# WD repeat domain 13 (WDR13) in Equus caballus [ENSECAP00000008468]

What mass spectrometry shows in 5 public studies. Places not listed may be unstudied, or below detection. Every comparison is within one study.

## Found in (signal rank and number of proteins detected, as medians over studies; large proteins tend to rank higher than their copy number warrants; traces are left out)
- articular cartilage — no. 1600 of 3000 (1 study)
- left atrium — no. 1700 of 3100 (3 studies, 1600 to 2800)
- common digital extensor tendon — no. 2100 of 3800 (1 study)
- superficial digital flexor tendon — no. 2300 of 4600 (1 study)
- right atrium — no. 2300 of 3900 (2 studies, 1800 to 2800)
- deep digital flexor tendon — no. 2300 of 3900 (1 study)
- left ventricle — no. 2300 of 3600 (2 studies, 1600 to 3000)
- right ventricle — no. 2800 of 4600 (1 study)